## Staphylococcus aureus SAOUHSC_02815 (MFS domain-containing protein)

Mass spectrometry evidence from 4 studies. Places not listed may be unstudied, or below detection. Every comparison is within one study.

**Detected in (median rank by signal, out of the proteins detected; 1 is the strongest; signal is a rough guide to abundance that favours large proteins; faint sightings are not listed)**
- cultured cells — rank 680 of 1400 (3 studies, 550 to 880)

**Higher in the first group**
- Staphylococcus aureus USA300 JE2 strains grown in Mueller-Hinton broth | monensin-resistant mutant 1 vs susceptible parent strain | 1.5x (n=2)
- Staphylococcus aureus USA300 JE2 strains grown in Mueller-Hinton broth | monensin-resistant mutant 2 vs susceptible parent strain | 3.1x (n=2)
- Staphylococcus aureus USA300 JE2 strains grown in Mueller-Hinton broth | monensin-resistant mutant 3 vs susceptible parent strain | 1.8x (n=2)
- Staphylococcus aureus USA300 JE2 strains grown in Mueller-Hinton broth | monensin-resistant mutant 4 vs susceptible parent strain | 1.9x (n=2)